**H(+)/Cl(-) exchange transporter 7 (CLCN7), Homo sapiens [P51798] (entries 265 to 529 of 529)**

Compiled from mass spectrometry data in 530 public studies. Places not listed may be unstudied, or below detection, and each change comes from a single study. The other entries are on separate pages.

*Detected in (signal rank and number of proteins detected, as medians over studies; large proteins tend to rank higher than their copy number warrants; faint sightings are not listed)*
• neural stem cells [rank 4400 of 8400 (2 studies, 4100 to 4800)]
• mesangial cells [rank 4000 of 6800 (1 study)]
• A431 cells [rank 4300 of 8000 (2 studies, 4200 to 4500)]
• HEL cells [rank 3600 of 5500 (1 study)]
• QBI-293 cells [rank 4100 of 7000 (1 study)]
• neurons [rank 3700 of 5800 (1 study)]
• induced pluripotent stem cells [rank 4300 of 7800 (11 studies, middle half 3600 to 4500)]
• OE33 cells [rank 3600 of 5500 (1 study)]
• neural progenitor cells [rank 4000 of 6500 (2 studies, 3800 to 4200)]
• SIG-M5 cells [rank 3800 of 5800 (1 study)]
• bone marrow mesenchymal stem cells [rank 4100 of 7100 (1 study)]
• RD cells [rank 4300 of 7700 (2 studies, 3400 to 5300)]
• OCI-AML5 cells [rank 3800 of 5900 (1 study)]
• PLB-985 cells [rank 3800 of 5900 (1 study)]
• SNU-423 cells [rank 4000 of 6600 (1 study)]
• SK-N-BE(2) cells [rank 4300 of 7600 (1 study)]
• HT-29 cells [rank 4800 of 9100 (3 studies, 1600 to 5600)]
• NCI-H660 cells [rank 4800 of 9500 (1 study)]
• T-REx-293 cells [rank 4200 of 7100 (2 studies, 3100 to 5300)]
• glioma stem cells [rank 4600 of 8500 (2 studies, 4400 to 4800)]
• VL-17A cells [rank 3900 of 6100 (1 study)]
• breast [rank 4300 of 7300 (1 study)]
• cerebral organoids [rank 4400 of 7700 (2 studies, 4100 to 4600)]
• osteosarcoma cells [rank 4200 of 7100 (1 study)]
• exocrine pancreas [rank 4100 of 6700 (1 study)]
• MRC-5 cells [rank 3900 of 5900 (1 study)]
• gastric cancer cell lines [rank 4400 of 7500 (1 study)]
• endothelial colony forming cells [rank 4600 of 8300 (1 study)]
• cerebral cortex [rank 3700 of 5500 (1 study)]
• synovial membrane [rank 4200 of 7000 (1 study)]
• Mast97 cells [rank 4700 of 8700 (1 study)]
• bronchial epithelial cells (Homo sapiens with Severe acute respiratory syndrome-related coronavirus) [rank 3700 of 5400 (1 study)]
• A549-hACE2 cells [rank 4200 of 6700 (1 study)]
• U1 cells (Homo sapiens with Human immunodeficiency virus 1) [rank 4100 of 6400 (1 study)]
• fibroblasts (Homo sapiens with human cytomegalovirus) [rank 4200 of 6600 (1 study)]
• A549-ACE2 cells (Homo sapiens with Severe acute respiratory syndrome coronavirus 2) [rank 3900 of 5700 (1 study)]
• CD34+ hematopoietic stem/progenitor cells [rank 4300 of 7000 (1 study)]
• HCT116 cells [rank 4600 of 7800 (7 studies, 3600 to 5400)]
• LNCaP cells [rank 4200 of 6500 (4 studies, 2300 to 6100)]
• A549-ACE2 cells (Homo sapiens with Severe acute respiratory syndrome-related coronavirus) [rank 3900 of 5700 (1 study)]
• A549-hACE2 cells (Homo sapiens with Severe acute respiratory syndrome coronavirus 2) [rank 4200 of 6700 (1 study)]
• HFFF-TERT fibroblasts (Homo sapiens with human cytomegalovirus) [rank 4400 of 7300 (1 study)]
• pancreatic tumor [rank 4700 of 8200 (2 studies, 4300 to 5100)]
• ME-1 cells [rank 3900 of 5800 (1 study)]
• SKM-1 cells [rank 4000 of 6000 (1 study)]
• SW1463 cells [rank 4800 of 8600 (1 study)]
• MelJuSo cells [rank 4300 of 6700 (1 study)]
• vertebra [rank 4000 of 5700 (1 study)]
• RCC4 cells [rank 4200 of 6300 (1 study)]
• Hep3B2.1-7 cells [rank 4300 of 6600 (1 study)]
• A-498 cells [rank 4500 of 7400 (1 study)]
• white matter [rank 4400 of 6900 (1 study)]
• embryonic stem cells [rank 5000 of 9000 (3 studies, 4700 to 5200)]
• KM12 cells [rank 4400 of 6700 (1 study)]
• prostate cancer cells [rank 5200 of 9600 (1 study)]
• Flp-In 293 cells [rank 4700 of 7700 (1 study)]
• DAOY cells [rank 4600 of 7000 (1 study)]
• leukemic stem/progenitor cells [rank 4800 of 7800 (1 study)]
• HaCaT cells [rank 5200 of 9000 (2 studies, 4700 to 5700)]
• ovarian tumor [rank 5000 of 8100 (2 studies, 4800 to 5100)]
• Ishikawa cells [rank 4500 of 6800 (1 study)]
• 22Rv1 cells [rank 4600 of 7000 (2 studies, 4400 to 4900)]
• VCaP cells [rank 4700 of 7100 (1 study)]
• iPSC-derived neuronal cells [rank 4800 of 7600 (1 study)]
• HEK293 Flp-In cells [rank 5100 of 8400 (1 study)]
• hESC-derived organoids [rank 4700 of 7200 (1 study)]
• giant cell tumor of bone cells [rank 4700 of 7000 (1 study)]
• A549 cells (Homo sapiens with Simian adenovirus Y25 with Severe acute respiratory syndrome coronavirus 2) [rank 4500 of 6400 (1 study)]
• skin tumor [rank 4500 of 6500 (1 study)]
• liver metastasis [rank 4700 of 7000 (1 study)]
• MAST109 cells [rank 5300 of 8700 (1 study)]
• DLD-1 cells [rank 5400 of 9300 (2 studies, 4600 to 6200)]
• pancreatic islets [rank 4700 of 6900 (1 study)]
• placenta barrier model [rank 4800 of 7000 (1 study)]
• urothelial cells [rank 4900 of 7500 (1 study)]
• KCNR cells [rank 5300 of 8700 (1 study)]
• SW1990 cells [rank 4800 of 7000 (1 study)]
• Ramos cells [rank 4700 of 6800 (1 study)]
• NCI-H929 cells [rank 5300 of 8500 (1 study)]
• embryoid bodies [rank 5600 of 9500 (1 study)]
• trophectoderm-like cells [rank 5400 of 8600 (1 study)]
• urothelial cells (Homo sapiens with BK polyomavirus) [rank 5000 of 7500 (1 study)]
• KBM-7 cells [rank 5000 of 7500 (1 study)]
• LM2 cells [rank 5000 of 7400 (1 study)]
• U2OS cells [rank 5400 of 8700 (3 studies, 5100 to 5600)]
• MDA-MB-468 cells [rank 6200 of 11000 (1 study)]
• OCI-Ly1 cells [rank 5400 of 7900 (1 study)]
• mobilized peripheral blood CD34+ cells [rank 5600 of 8300 (1 study)]
• OPM-2 cells [rank 5600 of 8100 (1 study)]
• JJN-3 cells [rank 5900 of 8400 (1 study)]

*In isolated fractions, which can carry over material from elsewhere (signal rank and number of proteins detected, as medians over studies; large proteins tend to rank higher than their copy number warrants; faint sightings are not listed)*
• HEK293T cells, lysosomes [rank 100 of 2700 (1 study)]
• A549 cells, late endosomes (Homo sapiens with Influenza A virus) [rank 210 of 7200 (1 study)]
• K562 cells, lysosomes [rank 210 of 3700 (1 study)]
• lung adenocarcinoma cell lines, membranes [rank 200 of 2200 (1 study)]
• ARPE-19 cells, late endosomes [rank 220 of 2400 (1 study)]
• IMR-90 cells, lysosomes [rank 260 of 1300 (1 study)]
• SK-N-AS cells, plasma membrane [rank 540 of 4400 (1 study)]
• SH-SY5Y cells, plasma membrane [rank 560 of 4600 (1 study)]
• retinal pigment epithelium, mitochondria-enriched fraction [rank 550 of 4100 (1 study)]
• A549 cells, early endosomes (Homo sapiens with Influenza A virus) [rank 750 of 7400 (1 study)]
• NBL-S cells, plasma membrane [rank 690 of 4800 (1 study)]
• metastatic melanoma tissue, extracellular vesicles [rank 780 of 6000 (1 study)]
• NLF cells, plasma membrane [rank 660 of 4300 (1 study)]
• K562 cells, mitochondria insoluble fraction [rank 530 of 2700 (1 study)]
• ARPE-19 cells, early endosomes [rank 560 of 2600 (1 study)]
• rhabdomyosarcoma cells, membranes [rank 770 of 4500 (1 study)]
• IMR-5 cells, plasma membrane [rank 790 of 4500 (1 study)]
• K562 cells, lysosomal insoluble fraction [rank 760 of 3600 (1 study)]
• NB-EBC1 cells, plasma membrane [rank 900 of 5000 (1 study)]
• NGP cells, plasma membrane [rank 940 of 5500 (1 study)]
• MRC-5 cells, membranes [rank 730 of 2800 (1 study)]
• HEK293T cells, extracellular vesicles [rank 740 of 2500 (1 study)]
• vascular smooth muscle cells, extracellular vesicles [rank 970 of 3900 (1 study)]
• Kelly cells, plasma membrane [rank 920 of 3400 (1 study)]
• SK-N-BE(2)-C cells, plasma membrane [rank 1100 of 4900 (1 study)]
• engineered vascular tissue, ECM-enriched extract (guanidine) [rank 1400 of 7800 (1 study)]
• neuroblastoma xenograft, plasma membrane [rank 1200 of 4300 (1 study)]
• foreskin fibroblasts, nucleus [rank 1300 of 4500 (1 study)]
• engineered vascular tissue, soluble extract [rank 1700 of 8100 (1 study)]
• fibroblasts, organelles (Homo sapiens with Murine respirovirus) [rank 1600 of 6700 (1 study)]
• fibroblasts, organelles [rank 1700 of 6700 (1 study)]
• foreskin fibroblasts, cytoplasm [rank 1700 of 5900 (1 study)]
• IMR-90 cells, insoluble fraction [rank 2100 of 7300 (1 study)]

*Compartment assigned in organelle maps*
• endoplasmic reticulum (UniProt gives lysosome) [MRC-5 cells, fibroblasts, SGBS adipocytes, A549 cells]
• lysosome [MRC-5 cells, HFFF2 cells, U2OS cells, HEK293 cells, SGBS preadipocytes]

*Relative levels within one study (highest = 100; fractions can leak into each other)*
• skin cancer cell lines 100, pleura cancer cell lines 91, biliary tract cancer cell lines 88, central nervous system cancer cell lines 84, down to bone cancer cell lines 32
• hCMEC/D3 cells plasma membrane 100, HBMEC/ciB cells plasma membrane 73, hCMEC/D3 cells crude membranes 57, HBMEC/ciB cells crude membranes 48
• BT-549 cells 100, SK-BR-3 cells 60, HCC1569 cells 57, HCC1937 cells 55, down to HCC1954 cells 38
• HCC1419 cells 100, T47D cells 49, SUM149PT cells 48, BT-20 cells 47, down to MCF7 cells 39
• BT-549 cells 100, MDA-MB-231 cells 66, SUM185PE cells 60, MDA-MB-453 cells 53, down to HCC2157 cells 37
• hepatic stellate cells 100, Kupffer cells 40, hepatocytes 29, liver sinusoidal endothelial cells 23
• ML-2 cells 100, PL-21 cells 98, Mono-Mac-6 cells 85, MM6 cells 81, down to HEL92.1.7 cells 21
• SK-MEL-3 cells 100, SK-MEL-1 cells 53, G-361 cells 35, SH-4 cells 23, down to A375 cells 8
• SK-MEL-2 cells 100, Jurkat cells 39, NCI-H2030 cells 37, K562 cells 33, down to A431 cells 23
• GIN31 cells membranes 100, GIN8 cells membranes 75, astrocytes membranes 62, GIN28 cells membranes 44
• K562 cells 100, NOMO-1 cells 93, MOLM-16 cells 31
• fractions of HEK293T cells: REEP5-positive ER membrane vesicles 100, microsomes 77, whole 33
• fractions of HEK293T cells: SEC61b-positive ER membrane vesicles 100, microsomes 59, whole 28
• fractions of MDA-MB-231 cells: small extracellular vesicles 100, blebbisomes 42, large extracellular vesicles 32, motile vesicles 28

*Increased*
• human 1BR3-hTERT immortalized fibroblasts | 6 Gy irradiation (48 h) vs untreated, in PBRM1 knockout cells | 1.4-fold (n=2)
• human A549 lung carcinoma cells | cisplatin vs dimethylformamide vehicle | 1.7-fold (n=5)
• adrenal gland tissue from children | adrenocortical tumour vs normal adrenal tissue | 1.7-fold (n=32)
• human ASC/TERT1 adipose-derived mesenchymal stem cells carrying an empty vector | osteogenic induction for 14 days vs growth medium (day 0), mock control cells | 1.6-fold (n=3)
• primary human coronary artery endothelial cells cultured for 7 days | 1% O2 vs 20% O2 for 7 days | 2.5-fold (n=5)
• 10-week cortical organoids differentiated from human induced pluripotent stem cells vs human induced pluripotent stem cells (UCLiOO017-A-1 line) | cortical organoids (IDMA medium) vs undifferentiated iPSCs | 1.8-fold (n=3)
• 10-week cortical organoids differentiated from human induced pluripotent stem cells vs human induced pluripotent stem cells (UCLiOO017-A-1 line) | cortical organoids (BrainPhys medium) vs undifferentiated iPSCs | 2.8-fold (n=3)
• cultured human cells (FamC set) | Torin plus ATR inhibitor vs Torin alone | 1.4-fold (n=4)
• cultured human cells (FamB set) | Torin plus ATR inhibitor vs Torin alone | 1.7-fold (n=4)
• human neural stem cells differentiated in culture for 14 days vs human neural stem cells in culture | 14 days of differentiation (PBS) vs undifferentiated | 1.8-fold (n=3)
• human neocortex-derived neuroepithelial stem cell cultures | 60 days of differentiation vs undifferentiated stem cells | 2.3-fold (n=3)
• human neocortex-derived neuroepithelial stem cell cultures | 90 days of differentiation vs undifferentiated stem cells | 2.3-fold (n=3)
• human neocortex-derived neuroepithelial stem cell cultures | 120 days of differentiation vs undifferentiated stem cells | 1.8-fold (n=2)
• embryoid bodies differentiated from human hi12 iPSCs vs human hi12 induced pluripotent stem cells | embryoid bodies vs iPSCs | 1.3-fold (n=3)
• human Hap1 cells | chloroquine vs untreated, both DDI2 knockout | 1.5-fold (n=2)
• human HCC827 lung adenocarcinoma cells | gefitinib-resistant HCC827/GR vs parental HCC827 | 2.9-fold (n=3)
• human HCT116 cells with auxin-inducible degron-tagged UPF1 | auxin-induced UPF1 depletion (24 h) vs DMSO | 1.5-fold (n=4)
• human HEK293 wild-type cells | hypoxia (1% O2, 1 week) vs normoxia (21% O2) | 2.2-fold (n=3)
• extracellular vesicles from human HEK-293T cells | TSPAN3 overexpression vs CD63 overexpression | 2.1-fold (n=3)
• human HEK293T cells | MLN4924 vs DMSO in complete medium | 1.9-fold (n=4)
• human HFF-1 foreskin fibroblasts | HCMV infection (72 h) vs mock, in wild-type cells | 1.6-fold (n=4)
• human Huh7 hepatoma cells | 10 mM FAC vs untreated | 1.5-fold (n=4)
• NP-40-insoluble fraction of human IMR90 lung fibroblasts | replicative senescent vs proliferative | 1.6-fold (n=4)
• NP-40-insoluble fraction of human IMR90 lung fibroblasts | replicative senescent vs proliferative, both ATP-supplemented | 1.8-fold (n=4)
• human hiPSC-derived Ngn2-induced neurons vs human hiPSCs | Ngn2-induced neurons (18 days) vs hiPSCs | 2.3-fold (n=2)
• H9 human embryonic stem cells differentiating into induced neurons by NGN2 induction | day 12 vs day 0 of neuronal differentiation | 1.6-fold (n=2)
• human iPSC-derived cells carrying doxycycline-inducible NGN2, cultured feeder-free | day 14 of neuronal induction vs undifferentiated iPSCs | 1.9-fold (n=3)
• human KOLF2.1J iPSCs differentiated into neurons in culture | day 7 of neuronal differentiation vs undifferentiated iPSCs | 1.5-fold (n=5)
• human Ff-I01 iPSCs differentiated into hepatocyte-like cells in 2D culture | day 7 of differentiation vs day 0 iPSCs | 1.6-fold (n=3)
• human Ff-I01 iPSCs differentiated into hepatocyte-like cells in 2D culture | day 9 of differentiation vs day 0 iPSCs | 1.7-fold (n=3)
• human Ff-I01 iPSCs differentiated into hepatocyte-like cells in 2D culture | day 11 of differentiation vs day 0 iPSCs | 1.7-fold (n=3)
• human Ff-I01 iPSCs differentiated into hepatocyte-like cells in 2D culture | day 13 of differentiation vs day 0 iPSCs | 1.8-fold (n=3); this study has 2 more such comparisons
• human K562 cells with SNORD91A gene inactivated | PMA vs untreated, in SNORD91A-inactivated cells | 1.6-fold (n=4)
• lysosomes isolated by Lyso-IP from human K562 CRISPRi cells (total lysosomal extract) | MYLIP knockdown vs non-targeting control | 1.4-fold (n=3)
• immortalized human KM155C25 skeletal muscle satellite cells | differentiation day 1 (24 h) vs proliferating myoblasts (day -1) | 1.4-fold (n=3)
• immortalized human KM155C25 skeletal muscle satellite cells | differentiation day 2 (48 h) vs proliferating myoblasts (day -1) | 1.5-fold (n=3)
• human LNCaP cells grown in charcoal-stripped serum medium | 10 nM R1881 vs ethanol vehicle | 1.6-fold (n=3)
• monocyte-derived myeloid cells from healthy human blood donors vs monocytes from healthy human blood donors | M1 macrophages vs monocytes | 2.6-fold (n=3)
• monocyte-derived myeloid cells from healthy human blood donors vs monocytes from healthy human blood donors | M2 macrophages vs monocytes | 1.9-fold (n=3)
• human MCF10A cells | TGF-β1 (10 days) vs untreated | 1.6-fold (n=2)
• human MDA-MB-231 breast cancer cells | palbociclib (7 days) vs DMSO, in serum-containing medium | 1.7-fold (n=2)
• human MDA-MB-231 breast cancer cells | palbociclib (7 days) vs DMSO, serum-free medium for the last 24 h | 1.5-fold (n=3)
• WHO grade I meningioma tumour tissue from patients | formalin-fixed paraffin-embedded vs fresh frozen preservation | 1.6-fold (n=8)
• primary human myotubes differentiated in culture from skeletal muscle myoblasts in serum-free medium | IGF1 supplementation vs none, day 3 of differentiation | 1.7-fold (n=4)
• primary human myotubes differentiated in culture from skeletal muscle myoblasts in serum-free medium | IGF1 supplementation vs none, day 7 of differentiation | 1.9-fold (n=4)
• primary human myotubes differentiated in culture from skeletal muscle myoblasts in serum-free medium | IGF1 supplementation vs none, day 8 of differentiation | 2-fold (n=4)
• primary human myotubes differentiated in culture from skeletal muscle myoblasts in serum-free medium | IGF1 supplementation vs none, day 9 of differentiation | 1.9-fold (n=4); this study has 3 more such comparisons
• human PANC-1 pancreatic cancer cells | RMC-7977 (168 h) vs DMSO | 2.1-fold (n=3)
• human PaTu-8902 pancreatic cancer cells | 500 nM brequinar (7 days) vs DMSO | 1.7-fold (n=3)
• human PaTu-8902 pancreatic cancer cells | 5 uM brequinar (7 days) vs DMSO | 1.5-fold (n=3)
• human ReNcell neural stem cells differentiated into neurons | day 18 vs day 0 of neuronal induction, 2D culture | 1.4-fold (n=2)
• human RPE1 cells arrested in G1 with palbociclib | palbociclib 6 days vs 2 days | 1.6-fold (n=3)
• human SH-SY5Y neuroblastoma cells | differentiated vs undifferentiated, wild type | 2.1-fold (n=3)
• human SH-SY5Y neuroblastoma cells | heterozygous USP7 knockout vs wild type, differentiated | 1.7-fold (n=3)
• human SH-SY5Y neuroblastoma cells | retinoic acid in 10% FBS for 6 days vs undifferentiated | 2.1-fold (n=3)
• human SH-SY5Y neuroblastoma cells | retinoic acid in 3% FBS for 6 days vs undifferentiated | 1.7-fold (n=3)
• human SH-SY5Y neuroblastoma cells | differentiation for 10 days vs undifferentiated, wild type | 2.7-fold (n=3)
• human SUM159 breast cancer cells | MZ1-resistant vs parental | 2-fold (n=4)
• PMA-differentiated human THP-1 macrophages vs human THP-1 cells | PMA-differentiated M0 macrophages vs undifferentiated THP-1 monocytes | 2.9-fold (n=3)
• human WI-38 fibroblast cells | aging vs control | 1.9-fold

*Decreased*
• primary B cells isolated from human peripheral blood and cultured | EBV infection (2 days) vs uninfected | 1.3-fold (n=3)
• primary B cells isolated from human peripheral blood and cultured | EBV infection (4 days) vs uninfected | 2.5-fold (n=3)
• primary B cells isolated from human peripheral blood and cultured | EBV infection (7 days) vs uninfected | 2.8-fold (n=3)
• primary B cells isolated from human peripheral blood and cultured | EBV infection (14 days) vs uninfected | 2.7-fold (n=3)
• primary B cells isolated from human peripheral blood and cultured | EBV infection (28 days) vs uninfected | 2.2-fold (n=3)
• brain organoids derived from human induced pluripotent stem cells | prototypic OROV BeAn infection vs mock | quantified only in Mock (n=3)
• human Calu-3 cells | SARS-CoV-2 infection (24 h) vs mock | 1.3-fold (n=3)
• extracellular vesicles from human HEK-293T cells | TSPAN2 overexpression vs CD63 overexpression | 2.4-fold (n=3)
• lysosomes purified from human HEK293T cells | LYSET knockout vs wild type | 2.3-fold (n=3)
• human HT-29 colorectal adenocarcinoma cells | 25 µM mitragynine (24 h) vs DMSO vehicle | 1.6-fold (n=5)
• human induced pluripotent stem cells 201B7 vs human dermal fibroblasts HDF1388 in culture | iPSC 201B7 vs parental dermal fibroblasts | 2.5-fold (n=3)
• human K029A melanoma cells | chronic BRAF-inhibitor resistant vs parental, both DMSO-treated | 5.4-fold (n=3)
• lysosomes isolated by Lyso-IP from human K562 CRISPRi cells (total lysosomal extract) | ATP6V1E1 knockdown vs non-targeting control | 1.7-fold (n=3)
• human induced pluripotent stem cell-derived retinal pigment epithelium monolayers | 48 h after enzymatic dissociation vs undissociated monolayer | 1.4-fold (n=3)
• human pluripotent stem cells differentiating into cerebral organoids | 4 days vs 0 min of differentiation | 1.4-fold (n=4)
• human U-2 OS osteosarcoma cells | 32 °C vs 37 °C in non-silencing control cells | quantified only in control 37 °C (n=4)
• human U-2 OS osteosarcoma cells | 32 °C vs 37 °C in CPSF6 knockdown cells | 1.5-fold (n=4)
• human WI-38 fibroblasts made senescent by etoposide treatment | RAD23B siRNA vs non-targeting control siRNA, in etoposide-induced senescent cells | 1.4-fold (n=4)

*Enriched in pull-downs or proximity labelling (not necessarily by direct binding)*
• streptavidin bead pull-downs from lysates of differentiated human KM571 muscle cells | LNA phosphorothioate SSO pull-down vs beads alone | quantified only in LNA SSO (n=3)
• streptavidin bead pull-downs from lysates of differentiated human KM571 muscle cells | 2'MOE phosphorothioate SSO pull-down vs beads alone | quantified only in 2'MOE SSO (n=3)
• streptavidin bead pull-downs from lysates of differentiated human KM571 muscle cells | tcDNA phosphorothioate SSO pull-down vs beads alone | quantified only in tcDNA SSO (n=3)
• streptavidin bead pull-downs from lysates of differentiated human KM571 muscle cells | tcDNA TSB-C1 pull-down vs beads alone | quantified only in tcDNA TSB-C1 (n=3)
• streptavidin bead pull-downs from lysates of differentiated human KM571 muscle cells | tcDNA TSB-T3 pull-down vs beads alone | quantified only in tcDNA TSB-T3 (n=3)
• anti-HA pull-downs from human glioblastoma cells | CD47 pull-down vs control vector | quantified only in CD47 full length (n=3)
• anti-FLAG pull-downs from human HaCaT keratinocytes expressing FLAG-tagged dengue virus envelope protein | wild-type envelope pull-down vs control pull-down | quantified only in HaCaT WT E (n=3)
• anti-FLAG pull-downs from human HaCaT keratinocytes expressing FLAG-tagged dengue virus envelope protein | E273T envelope pull-down vs control pull-down | quantified only in HaCaT E273T (n=3)
• streptavidin pull-downs of biotinylated proteins from human Flp-In T-REx 293 cells expressing TurboID fusions | TurboID-TMEM192 vs cytosolic TurboID-NES, both after starvation and replenishment | quantified only in TMEM192 replenished (n=3)
• lysosome immunoprecipitations from human 293T cells expressing tagged TMEM192 | TMEM192-3xHA vs TMEM192-2xFLAG IP, in parental cells | quantified only in PAR HA LysoIP (n=4)
• lysosome immunoprecipitations from human 293T cells expressing tagged TMEM192 | TMEM192-3xHA vs TMEM192-2xFLAG IP, in TECPR2 mutant cells | quantified only in MUT HA LysoIP (n=4)
• streptavidin pull-downs of APEX2-biotinylated proteins from human HEK293T cells | lysosomal APEX2 (LAMP1) vs cytosolic APEX2 (NES) | 12-fold (n=3)
• streptavidin pull-downs of APEX2-biotinylated proteins from human HEK293T cells | late endosome/lysosome APEX2 (LAMTOR1) vs cytosolic APEX2 (NES) | 3.4-fold (n=3)
• anti-galectin-9 immunoprecipitates from human monocyte-derived dendritic cells vs anti-IgG isotype control immunoprecipitates from human monocyte-derived dendritic cells | galectin-9 IP vs isotype IgG IP | 33-fold (n=3)
• streptavidin pull-downs from patient-derived glioblastoma culture U3047MG | endocytosed biotinylated capture vs control capture, hypoxia | quantified only in Endocytosed hypoxia (n=3)
• APEX2 proximity-labelling streptavidin pull-downs from human U2OS Flp-In T-REx cells expressing mitochondria-anchored FRB-FIS1 | APEX2-ULK1-K46I vs APEX2 alone, both tethered to mitochondria | quantified only in ULK1 K46I (n=3)

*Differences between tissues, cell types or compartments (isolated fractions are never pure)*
• Homo sapiens A549 cells | late vs early endosomes, infected without amphotericin B | 6.1-fold higher (n=3)
• archival FFPE triple-negative breast cancer tissue, laser-microdissected cellular neighborhoods | immune-enriched vs tumor-enriched cellular neighborhood | 2.4-fold higher (n=4)
• Homo sapiens CD4+ T cells | membrane/organelle fraction vs cytosol, resting cells | 4.4-fold higher (n=3)
• Homo sapiens | foreskin fibroblasts vs H9 embryonic stem cells | 1.7-fold higher (n=3)
• Homo sapiens | foreskin fibroblasts vs HS980 embryonic stem cells | 1.4-fold higher (n=3)
• Homo sapiens foreskin fibroblasts | nuclear vs cytoplasmic fraction, mock-infected | 1.6-fold higher (n=3)
• Homo sapiens hCMEC/D3 cells | plasma membrane vs crude membrane in hCMEC/D3 cells | 1.7-fold higher (n=3)
• human HEK293T cells expressing cleavable epitope-tagged REEP5 | microsomes vs cell lysate | 2.2-fold higher (n=3)
• Homo sapiens | hepatic stellate cells vs hepatocytes | 3.6-fold higher (n=3)
• extracellular vesicles from human MDA-MB-231 breast cancer cells | MoVes vs small EVs | 3.5-fold lower (n=3)
• Homo sapiens | hSYN1::dTomato+ neurons vs SOX2::EGFP+ progenitors at day 60 | 1.4-fold higher (n=3)

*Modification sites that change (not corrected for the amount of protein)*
• S48 phosphorylation (P51798): human BL-2 Burkitt lymphoma cells | 30 min anti-IgM stimulation vs unstimulated, both with DMSO solvent | 1.3-fold lower (n=2)
• S60 phosphorylation (P51798): washed blood platelets from healthy adult volunteers | CRP-XL (10 µg/ml, 5 min) vs resting | 2.4-fold higher (n=5)
• S60 phosphorylation (P51798): differentiated human SGBS adipocytes at day 12 | 2 µM rosiglitazone vs solvent control | 2.8-fold higher (n=4)
• S60 phosphorylation (P51798): differentiated human SGBS adipocytes at day 12 vs human SGBS preadipocytes | differentiated adipocytes (solvent) vs preadipocytes | 3.9-fold higher (n=4)
• S61 phosphorylation (P51798): washed blood platelets from healthy adult volunteers | CRP-XL (10 µg/ml, 5 min) vs resting | 1.4-fold higher (n=5)
• S61 phosphorylation (P51798): mononuclear cells from acute myeloid leukemia patient blood, snap-frozen | overnight delay vs direct processing, both snap-frozen | 2.7-fold higher (n=2)
• S61 phosphorylation (P51798): human retinal pigment epithelial cells | USP7 inhibitor (2 h) vs untreated | 1.4-fold lower (n=3)
• S61 phosphorylation (P51798): human retinal pigment epithelial cells | USP7 inhibitor (4 h) vs untreated | 1.6-fold lower (n=2)
• S61 phosphorylation (P51798): human retinal pigment epithelial cells | okadaic acid vs untreated | 1.8-fold lower (n=3)
• S61 phosphorylation (P51798): differentiated human SGBS adipocytes at day 12 | 2 µM rosiglitazone vs solvent control | 2.6-fold higher (n=4)
• S61 phosphorylation (P51798): differentiated human SGBS adipocytes at day 12 vs human SGBS preadipocytes | differentiated adipocytes (solvent) vs preadipocytes | 2.7-fold higher (n=4)
• S61 phosphorylation (P51798): human pluripotent stem cells differentiating into cerebral organoids | 4 days vs 0 min of differentiation | 1.5-fold lower (n=4)
• S801 phosphorylation (P51798): human retinal pigment epithelial cells | okadaic acid vs untreated | 2.3-fold higher (n=3)
• S801 phosphorylation (P51798): human RPE-1 retinal pigment epithelial cells | DYRK1A(WT)-SFB overexpression vs parental | 1.9-fold higher (n=4)
• S801 phosphorylation (P51798): human RPE-1 retinal pigment epithelial cells | kinase-dead DYRK1A(K188R)-SFB vs wild-type DYRK1A-SFB overexpression | 2.8-fold lower (n=4)
• S801 phosphorylation (P51798): human pluripotent stem cells differentiating into cerebral organoids | 4 days vs 0 min of differentiation | 1.6-fold lower (n=4)
• S9 phosphorylation (P51798): human BL-2 Burkitt lymphoma cells | 30 min anti-IgM stimulation vs unstimulated, both with DMSO solvent | 3.4-fold higher (n=2)
• S9 phosphorylation (P51798): human hepatocellular carcinoma cells, phosphopeptide-enriched | glucagon vs vehicle | 3.9-fold higher (n=4)
• S9 phosphorylation (P51798): human Jurkat T cells | activation for 18 h vs unstimulated | 2.2-fold lower (n=3)
• S9 phosphorylation (P51798): human PANC-1 pancreatic carcinoma cells | vvDD-IL2 vaccinia virus infection vs mock | 1.7-fold higher (n=4)
• S9 phosphorylation (P51798): human retinal pigment epithelial cells | okadaic acid vs untreated | 1.6-fold higher (n=3)